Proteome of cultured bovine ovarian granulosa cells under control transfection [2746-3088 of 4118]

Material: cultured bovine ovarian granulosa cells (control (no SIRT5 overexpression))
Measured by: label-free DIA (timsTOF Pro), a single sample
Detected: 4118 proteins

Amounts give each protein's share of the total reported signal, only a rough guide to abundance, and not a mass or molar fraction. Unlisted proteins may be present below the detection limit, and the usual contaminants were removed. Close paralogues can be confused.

| gene | name | abundance (ppm) |
| --- | --- | --- |
| THUMPD1 | THUMP domain-containing protein 1 | 56 |
| SNX1 | Sorting nexin-1 | 55 |
| PTPN13 | Tyrosine-protein phosphatase non-receptor type 13 | 55 |
| PSMG4 | Proteasome assembly chaperone 4 | 55 |
| FIBP | Fibroblast growth factor (Acidic) intracellular binding protein | 55 |
| KPNA1 | Importin subunit alpha-5 | 55 |
| FAT4 | Protocadherin Fat 4 | 55 |
| TBK1 | Serine/threonine-protein kinase TBK1 | 55 |
| TOR1B | Torsin | 55 |
| NFKB1 | Nuclear factor NF-kappa-B p105 subunit | 55 |
| TRAPPC12 | Trafficking protein particle complex subunit 12 | 55 |
| DTYMK | dTMP kinase | 55 |
| BET1 | BET1 homolog | 55 |
| SLC2A6 | Solute carrier family 2, facilitated glucose transporter member 6 | 55 |
| F6RA54 |  | 55 |
| PCNA | Proliferating cell nuclear antigen | 55 |
| STXBP1 | Syntaxin-binding protein 1 | 55 |
| APLP2 | Amyloid beta like protein 2 | 55 |
| SNW1 | SNW domain-containing protein 1 | 55 |
| RIMOC1 | RAB7A interacting MON1-CCZ1 complex subunit 1 | 55 |
| RETSAT | All-trans-retinol 13,14-reductase | 54 |
| TERF2IP | Telomeric repeat-binding factor 2-interacting protein 1 | 54 |
| MCTS1 | Malignant T-cell-amplified sequence 1 | 54 |
| BDH1 | D-beta-hydroxybutyrate dehydrogenase, mitochondrial | 54 |
| RBM19 | Probable RNA-binding protein 19 | 54 |
| CSNK1G1 | Casein kinase I isoform gamma-1 | 54 |
| PAPOLA | Poly(A) polymerase alpha | 54 |
| COG7 | Conserved oligomeric Golgi complex subunit 7 | 54 |
| CLYBL | Citramalyl-CoA lyase | 54 |
| UTP20 | UTP20 small subunit processome component | 54 |
| PLEKHF1 | Pleckstrin homology domain-containing family F member 1 | 54 |
| ANKRD17 | Ankyrin repeat domain-containing protein 17 | 54 |
| HACD2 | Very-long-chain (3R)-3-hydroxyacyl-CoA dehydratase 2 | 54 |
| CLCA3 | Calcium-activated chloride channel regulator 1 | 54 |
| CHMP1A | Charged multivesicular body protein 1A | 54 |
| SH3BGRL | Adapter SH3BGRL | 54 |
| TBC1D5 | TBC1 domain family member 5 | 54 |
| ANAPC2 | Anaphase-promoting complex subunit 2 | 54 |
| CD58 | CD58 molecule | 54 |
| PALMD | Palmdelphin | 54 |
| E1B986 |  | 54 |
| EXOC7 | Exocyst complex component 7 | 54 |
| ARHGEF10 | Rho guanine nucleotide exchange factor 10 | 54 |
| GRN | Progranulin | 54 |
| CDS2 | Phosphatidate cytidylyltransferase 2 | 54 |
| TRAPPC1 | Trafficking protein particle complex subunit 1 | 54 |
| PPM1A | Protein phosphatase 1A | 53 |
| MARK2 | Serine/threonine-protein kinase MARK2 | 53 |
| FDFT1 | Squalene synthase | 53 |
| POLR1C | DNA-directed RNA polymerases I and III subunit RPAC1 | 53 |
| RAP2A | Ras-related protein Rap-2 | 53 |
| YIPF3 | Protein YIPF3 | 53 |
| TMEM63B | Transmembrane protein 63B | 53 |
| CHKA | Ethanolamine kinase | 53 |
| MPZL1 | Myelin protein zero-like protein 1 | 53 |
| RPA3 | Replication protein A 14 kDa subunit | 53 |
| NRM | Nurim | 53 |
| PIN1 | Peptidyl-prolyl cis-trans isomerase NIMA-interacting 1 | 53 |
| INTS14 | Integrator complex subunit 14 | 53 |
| MICAL2 | F-actin monooxygenase | 53 |
| LBR | Delta(14)-sterol reductase LBR | 53 |
| ASCC2 | Activating signal cointegrator 1 complex subunit 2 | 53 |
| RALY | RALY heteroous nuclear ribonucleoprotein | 53 |
| XPC | p125 | 53 |
| ZFAND2B | ZFAND2B protein | 53 |
| DAPK3 | non-specific serine/threonine protein kinase | 53 |
| GPC1 | Glypican-1 | 53 |
| SRP19 | Signal recognition particle 19 kDa protein | 53 |
| SPG7 | Mitochondrial inner membrane m-AAA protease component paraplegin | 52 |
| XRN1 | 5'-3' exoribonuclease 1 | 52 |
| BID | BH3-interacting domain death agonist | 52 |
| SFXN3 | Sideroflexin-3 | 52 |
| AQP11 | Aquaporin-11 | 52 |
| CHSY3 | Hexosyltransferase | 52 |
| XRCC6 | X-ray repair cross-complementing protein 6 | 52 |
| SPHK2 | sphingosine kinase | 52 |
| SPRYD7 | SPRY domain-containing protein 7 | 52 |
| COG8 | Conserved oligomeric Golgi complex subunit 8 | 52 |
| CHCHD9 | Coiled-coil-helix-coiled-coil-helix domain containing 2 | 52 |
| URB1 | URB1 ribosome biosis homolog | 52 |
| TMED1 | Transmembrane emp24 domain-containing protein 1 | 52 |
| TMEM168 | Transmembrane protein 168 | 52 |
| YLPM1 | YLP motif-containing protein 1 | 52 |
| VRK2 | non-specific serine/threonine protein kinase | 52 |
| PYCR2 | Pyrroline-5-carboxylate reductase 2 | 52 |
| NOL6 | Nucleolar protein 6 | 52 |
| SLC35A4 | Solute carrier family 35 member A4 | 52 |
| NOP9 | LOC528833 protein | 52 |
| EIF4E2 | Eukaryotic translation initiation factor 4E type 2 | 52 |
| RAB4B | Ras-related protein Rab-4 | 52 |
| MT-ND1 | NADH-ubiquinone oxidoreductase chain 1 | 52 |
| DERL1 | Derlin-1 | 52 |
| STRIP1 | Striatin-interacting protein 1 | 52 |
| WASF2 | Actin-binding protein WASF2 | 52 |
| MAP1S | Microtubule associated protein 1S | 52 |
| FARS2 | phenylalanine--tRNA ligase | 52 |
| MRPS6 | Small ribosomal subunit protein bS6m | 52 |
| SAP18 | Histone deacetylase complex subunit SAP18 | 52 |
| ARFGAP1 | ADP-ribosylation factor GTPase-activating protein 1 | 52 |
| Ociad1 | OCIA domain-containing protein 1 | 51 |
| WDR46 | WD repeat-containing protein 46 | 51 |
| ZFR | Zinc finger RNA-binding protein | 51 |
| PPP1R13L | Protein phosphatase 1, regulatory (Inhibitor) subunit 13 like | 51 |
| MRPL17 | Large ribosomal subunit protein bL17m | 51 |
| NT5DC3 | 5'-nucleotidase domain containing 3 | 51 |
| CCDC6 | Coiled-coil domain containing 6 | 51 |
| SH3PXD2B | SH3 and PX domain-containing protein 2B | 51 |
| BNIP2 | BCL2 interacting protein 2 | 51 |
| ACAD11 | Acyl-CoA dehydrogenase family member 11 | 51 |
| GLMP | Glycosylated lysosomal membrane protein | 51 |
| COQ5 | 2-methoxy-6-polyprenyl-1,4-benzoquinol methylase, mitochondrial | 51 |
| BCAR1 | Breast cancer anti-estrogen resistance protein 1 | 51 |
| NOP16 | Nucleolar protein 16 | 51 |
| SDF2 | Stromal cell-derived factor 2 | 51 |
| BIRC6 | Dual E2 ubiquitin-conjugating enzyme/E3 ubiquitin-protein ligase BIRC6 | 51 |
| RANBP10 | Ran-binding protein 10 | 51 |
| CAB39L | Calcium binding protein 39 like | 51 |
| EXOSC6 | Exosome complex component MTR3 | 51 |
| MAU2 | MAU2 chromatid cohesion factor homolog | 51 |
| SUMF1 | Formylglycine-generating enzyme | 51 |
| LDLR | Low-density lipoprotein receptor | 51 |
| TAF15 | TATA-box binding protein associated factor 15 | 51 |
| ILVBL | 2-hydroxyacyl-CoA lyase 2 | 51 |
| ATAD1 | Outer mitochondrial transmembrane helix translocase | 51 |
| CIAO1 | Probable cytosolic iron-sulfur protein assembly protein CIAO1 | 51 |
| MINK1 | non-specific serine/threonine protein kinase | 51 |
| TUBGCP3 | Tubulin gamma complex component 3 | 51 |
| APOL | MICOS complex subunit MIC27 | 51 |
| TCOF1 | Treacle ribosome biosis factor 1 | 51 |
| NDUFAF4 | NADH dehydrogenase [ubiquinone] 1 alpha subcomplex assembly factor 4 | 51 |
| NAMPT | Nicotinamide phosphoribosyltransferase | 51 |
| SYNPO2 | Synaptopodin-2 | 50 |
| DPY30 | Protein dpy-30 homolog | 50 |
| MTMR6 | Myotubularin related protein 6 | 50 |
| SLC43A2 | Large neutral amino acids transporter small subunit 4 | 50 |
| CDC73 | Parafibromin | 50 |
| PDE5A | cGMP-specific 3',5'-cyclic phosphodiesterase | 50 |
| TMBIM6 | Bax inhibitor 1 | 50 |
| ZFPL1 | Zinc finger protein-like 1 | 50 |
| CDK17 | cyclin-dependent kinase | 50 |
| HDAC2 | Histone deacetylase 2 | 50 |
| ADAR | Double-stranded RNA-specific adenosine deaminase | 50 |
| GBP1 | Guanylate binding protein 1 | 50 |
| RNASET2 | Ribonuclease T2 | 50 |
| GSK3A | [tau protein] kinase | 50 |
| MAP3K4 | Mitogen-activated protein kinase kinase kinase 4 | 50 |
| RAMAC | RNA guanine-7 methyltransferase activating subunit | 50 |
| GEMIN4 | Gem nuclear organelle associated protein 4 | 50 |
| SFRP2 | Secreted frizzled-related protein 2 | 50 |
| MTARC2 | Mitochondrial amidoxime reducing component 2 | 50 |
| SGSH | SGSH protein | 50 |
| CETN2 | Centrin-2 | 50 |
| A0A3Q1MN61 |  | 50 |
| TRAPPC2L | Trafficking protein particle complex subunit 2-like protein | 50 |
| PFDN2 | Prefoldin subunit 2 | 50 |
| TRMU | Mitochondrial tRNA-specific 2-thiouridylase 1 | 50 |
| EMG1 | 18S rRNA (pseudouridine(1248)-N1)-methyltransferase | 50 |
| NUP43 | NUP43 protein | 50 |
| PLXNA1 | Plexin-A1 | 50 |
| SMUG1 | Single-strand selective monofunctional uracil DNA glycosylase | 50 |
| CDK4 | Cyclin-dependent kinase 4 | 50 |
| WDR36 | WD repeat domain 36 | 50 |
| STAM | Signal transducing adaptor molecule | 49 |
| LIG3 | DNA ligase | 49 |
| PALS1 | Protein PALS1 | 49 |
| PARN | Poly(A)-specific ribonuclease PARN | 49 |
| MLYCD | Malonyl-CoA decarboxylase, mitochondrial | 49 |
| NUP214 | Nuclear pore complex protein Nup214 | 49 |
| MTFR1L | Mitochondrial fission regulator 1-like | 49 |
| ZNG1A | Zn regulated GTPase metalloprotein activator 1 | 49 |
| PITHD1 | PITH domain-containing protein 1 | 49 |
| PIGG | GPI7 protein | 49 |
| MAPK9 | Stress-activated protein kinase JNK | 49 |
| WDR6 | tRNA (34-2'-O)-methyltransferase regulator WDR6 | 49 |
| GOLIM4 | Golgi integral membrane protein 4 | 49 |
| SLC1A5 | Neutral amino acid transporter B(0) | 49 |
| VPS50 | VPS50 subunit of EARP/GARPII complex | 49 |
| PPAN | Peter pan homolog (Drosophila) | 49 |
| MARS2 | Methionine--tRNA ligase, mitochondrial | 49 |
| MRPS17 | Small ribosomal subunit protein uS17m | 49 |
| FKBP15 | peptidylprolyl isomerase | 49 |
| EIF2B4 | Translation initiation factor eIF2B subunit delta | 49 |
| IPO11 | Importin-11 | 49 |
| MMP14 | Matrix metalloproteinase-14 | 49 |
| TPBG | Trophoblast glycoprotein | 49 |
| DGKA | Diacylglycerol kinase alpha | 49 |
| WAPL | Wings apart-like protein homolog | 49 |
| WTAP | Pre-mRNA-splicing regulator WTAP | 49 |
| MRPL50 | Large ribosomal subunit protein mL50 | 49 |
| PCYT1A | choline-phosphate cytidylyltransferase | 48 |
| HTT | Huntingtin | 48 |
| RPF2 | Ribosome production factor 2 homolog | 48 |
| TRA2A | Transformer-2 protein homolog alpha | 48 |
| DHX30 | ATP-dependent RNA helicase DHX30 | 48 |
| FTH1 | Ferritin heavy chain | 48 |
| PPP5C | Serine/threonine-protein phosphatase | 48 |
| ADAM19 | ADAM metallopeptidase domain 19 | 48 |
| DHODH | Dihydroorotate dehydrogenase (quinone), mitochondrial | 48 |
| PWP2 | Periodic tryptophan protein 2 homolog | 48 |
| CCDC86 | Coiled-coil domain-containing protein 86 | 48 |
| AAR2 | Protein AAR2 homolog | 48 |
| MPHOSPH10 | U3 small nucleolar ribonucleoprotein protein MPP10 | 48 |
| NHLRC3 | NHL repeat-containing protein 3 | 48 |
| MRPL51 | Large ribosomal subunit protein mL51 | 48 |
| ASL | Argininosuccinate lyase | 48 |
| RAB12 | Ras-related protein Rab-12 | 48 |
| ASAP2 | ArfGAP with SH3 domain, ankyrin repeat and PH domain 2 | 48 |
| PPM1F | Protein phosphatase 1F | 48 |
| ANKMY2 | Ankyrin repeat and MYND domain-containing protein 2 | 48 |
| PIK3R4 | Phosphoinositide 3-kinase regulatory subunit 4 | 48 |
| LIPA | Lipase | 48 |
| YTHDC1 | YTH domain-containing family protein | 48 |
| ZNF330 | Zinc finger protein 330 | 48 |
| IVD | Isovaleryl-CoA dehydrogenase, mitochondrial | 48 |
| PIP4K2A | Phosphatidylinositol 5-phosphate 4-kinase type-2 alpha | 47 |
| SPPL2B | Signal peptide peptidase-like 2B | 47 |
| ALG12 | Mannosyltransferase | 47 |
| SPAG9 | C-Jun-amino-terminal kinase-interacting protein 4 | 47 |
| GOLM1 | Golgi membrane protein 1 | 47 |
| LTBP1 | Latent-transforming growth factor beta-binding protein 1 | 47 |
| CHN2 | Chimaerin | 47 |
| NCDN | Neurochondrin | 47 |
| NPTN | Neuroplastin | 47 |
| HSDL1 | Inactive hydroxysteroid dehydrogenase-like protein 1 | 47 |
| PRMT3 | Protein arginine N-methyltransferase 3 | 47 |
| SCRIB | Protein scribble homolog | 47 |
| NUP62 | Nuclear pore glycoprotein p62 | 47 |
| JMJD6 | Bifunctional arginine demethylase and lysyl-hydroxylase JMJD6 | 47 |
| ITCH | E3 ubiquitin-protein ligase | 47 |
| PAIP1 | Polyadenylate-binding protein-interacting protein 1 | 47 |
| OGT | UDP-N-acetylglucosamine--peptide N-acetylglucosaminyltransferase 110 kDa subunit | 47 |
| OSBPL6 | Oxysterol-binding protein | 47 |
| COMMD3 | COMM domain-containing protein 3 | 47 |
| INTS3 | Integrator complex subunit 3 | 47 |
| EXTL3 | Exostosin-like 3 | 47 |
| F1ML50 |  | 47 |
| SMARCD2 | SWI/SNF-related matrix-associated actin-dependent regulator of chromatin subfamily D member 2 | 47 |
| ALG9 | Mannosyltransferase | 47 |
| TSSC4 | U5 small nuclear ribonucleoprotein TSSC4 | 47 |
| A0A3Q1MB84 |  | 47 |
| DENND10 | DENN domain containing 10 | 47 |
| LOC101904447 | HIG1 domain-containing protein | 47 |
| IDI1 | Isopentenyl-diphosphate Delta-isomerase 1 | 47 |
| NEK9 | Serine/threonine-protein kinase Nek9 | 47 |
| MRPL47 | Large ribosomal subunit protein uL29m | 47 |
| EIF2B1 | Translation initiation factor eIF2B subunit alpha | 47 |
| CPSF6 | Cleavage and polyadenylation specificity factor subunit 6 | 47 |
| DIS3 | Exosome complex exonuclease RRP44 | 47 |
| BCAS2 | Pre-mRNA-splicing factor SPF27 | 47 |
| LARP4B | La ribonucleoprotein 4B | 46 |
| PELP1 | Proline, glutamate and leucine rich protein 1 | 46 |
| WDR3 | WD repeat-containing protein 3 | 46 |
| KIF3B | Kinesin-like protein | 46 |
| MX1 | Interferon-induced GTP-binding protein Mx1 | 46 |
| PARD3 | Partitioning defective 3 homolog | 46 |
| MRRF | Ribosome-recycling factor, mitochondrial | 46 |
| GNA11 | Guanine nucleotide-binding protein subunit alpha-11 | 46 |
| COL6A1 | Collagen alpha-1(VI) chain | 46 |
| TGM2 | Protein-glutamine gamma-glutamyltransferase 2 | 46 |
| A0A3Q1MJ97 |  | 46 |
| CCDC91 | Coiled-coil domain containing 91 | 46 |
| F1N2G9 |  | 46 |
| DCAF7 | DDB1- and CUL4-associated factor 7 | 46 |
| BMS1 | BMS1 ribosome biosis factor | 46 |
| NUP54 | 54 kDa nucleoporin | 46 |
| VPS11 | Vacuolar protein sorting-associated protein 11 homolog | 46 |
| MGAT1 | Alpha-1,3-mannosyl-glycoprotein 2-beta-N-acetylglucosaminyltransferase | 46 |
| SRP14 | Signal recognition particle 14 kDa protein | 46 |
| BLMH | Bleomycin hydrolase | 46 |
| SLC38A2 | Sodium-coupled neutral amino acid symporter 2 | 46 |
| PLA2G15 | Lysosomal phospholipase A and acyltransferase | 46 |
| RAD21 | Double-strand-break repair protein rad21 homolog | 46 |
| FMNL2 | Formin-like protein 2 | 46 |
| MAIP1 | m-AAA protease-interacting protein 1, mitochondrial | 46 |
| THOC7 | THO complex subunit 7 homolog | 46 |
| DPP8 | dipeptidyl-peptidase IV | 46 |
| DENND5B | DENN domain containing 5B | 46 |
| RABEPK | Rab9 effector protein with kelch motifs | 46 |
| RBM26 | RNA binding motif protein 26 | 46 |
| NPM3 | Nucleoplasmin-3 | 46 |
| UBE3A | Ubiquitin-protein ligase E3A | 46 |
| SMAD2 | Mothers against decapentaplegic homolog 2 | 46 |
| RAP2C | Ras-related protein Rap-2c | 46 |
| TMED3 | Transmembrane p24 trafficking protein 3 | 46 |
| PLEKHA2 | Pleckstrin homology domain-containing family A member 2 | 46 |
| MRPL12 | Large ribosomal subunit protein bL12m | 46 |
| EMC8 | ER membrane protein complex subunit 8 | 46 |
| ARHGAP17 | Rho GTPase-activating protein 17 | 45 |
| ANKRD13A | Ankyrin repeat domain 13A | 45 |
| ADI1 | Acireductone dioxygenase | 45 |
| MICU2 | Mitochondrial calcium uptake 2 | 45 |
| TRMT6 | tRNA (adenine(58)-N(1))-methyltransferase non-catalytic subunit TRM6 | 45 |
| ARAP1 | Arf-GAP with Rho-GAP domain, ANK repeat and PH domain-containing protein 1 | 45 |
| ATP6AP1 | V-type proton ATPase subunit S1 | 45 |
| ABHD13 | Protein ABHD13 | 45 |
| MKRN2 | E3 ubiquitin-protein ligase makorin-2 | 45 |
| TRAPPC9 | Trafficking protein particle complex subunit 9 | 45 |
| UBXN6 | UBX domain-containing protein 6 | 45 |
| FRMD6 | FERM domain-containing protein 6 | 45 |
| MED12 | Mediator complex subunit 12 | 45 |
| UBE2G1 | Ubiquitin-conjugating enzyme E2 G1 | 45 |
| TANC1 | Tetratricopeptide repeat, ankyrin repeat and coiled-coil containing 1 | 45 |
| AHCTF1 | AT-hook containing transcription factor 1 | 45 |
| MRI1 | Methylthioribose-1-phosphate isomerase | 45 |
| NUP188 | Nucleoporin NUP188 | 45 |
| GALNT1 | Polypeptide N-acetylgalactosaminyltransferase 1 | 45 |
| SURF6 | Surfeit locus protein 6 | 45 |
| DHX57 | Putative ATP-dependent RNA helicase DHX57 | 45 |
| SHC1 | SHC-transforming protein 1 | 45 |
| PEX5 | Peroxisomal targeting signal 1 receptor | 45 |
| COG5 | Conserved oligomeric Golgi complex subunit 5 | 45 |
| HERC5 | HECT and RLD domain containing E3 ubiquitin protein ligase 5 | 45 |
| INTS2 | Integrator complex subunit 2 | 45 |
| Q32KM2 | Protein C10 | 45 |
| YTHDF1 | YTH domain-containing family protein | 45 |
| RALGAPA1 | Ral GTPase activating protein catalytic subunit alpha 1 | 45 |
| EPHA4 | receptor protein-tyrosine kinase | 45 |
| HSPA2 | Heat shock-related 70 kDa protein 2 | 45 |
| EXOC5 | Exocyst complex component 5 | 44 |
| ARIH1 | E3 ubiquitin-protein ligase ARIH1 | 44 |
| CMTM7 | CKLF-like MARVEL transmembrane domain containing 7 | 44 |
| MCUB | Calcium uniporter regulatory subunit MCUb | 44 |
| Q58CU6 | Uncharacterized protein C1orf198 homolog | 44 |
| LSM1 | U6 snRNA-associated Sm-like protein LSm1 | 44 |
| MORC2 | MORC family CW-type zinc finger 2 | 44 |
| ABCG2 | Broad substrate specificity ATP-binding cassette transporter ABCG2 | 44 |
| PIK3R2 | Phosphatidylinositol 3-kinase regulatory subunit beta | 44 |
| RAB11FIP1 | Rab11 family-interacting protein 1 | 44 |
| ARVCF | ARVCF delta catenin family member | 44 |
| FERMT1 | FERM domain containing kindlin 1 | 44 |
| EIF4B | Eukaryotic translation initiation factor 4B | 44 |
| KLHDC4 | Kelch domain containing 4 | 44 |
| PAIP2 | Polyadenylate-binding protein-interacting protein 2 | 44 |
| EML2 | EMAP like 2 | 44 |
| SLC29A1 | Solute carrier family 29 member 1 | 44 |
| AATF | Apoptosis antagonizing transcription factor | 44 |
| ATP2C1 | Calcium-transporting ATPase type 2C member 1 | 44 |
| CHD1 | Chromodomain helicase DNA binding protein 1 | 44 |
| GRWD1 | Glutamate-rich WD repeat-containing protein 1 | 44 |
| RNF121 | Ring finger protein 121 | 44 |
| TIMM9 | Mitochondrial import inner membrane translocase subunit Tim9 | 43 |
| F6R352 |  | 43 |
| NIP7 | Nucleolar pre-rRNA processing protein NIP7 | 43 |